## ROHU_004530 (Aspartate aminotransferase), Labeo rohita

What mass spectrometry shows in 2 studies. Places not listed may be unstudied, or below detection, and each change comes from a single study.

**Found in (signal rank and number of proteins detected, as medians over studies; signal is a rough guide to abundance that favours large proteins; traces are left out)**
• kidney (Labeo rohita with Edwardsiella tarda) — no. 330 of 660 (1 study)
• kidney — no. 520 of 820 (1 study)
• intestine — no. 960 of 2000 (1 study)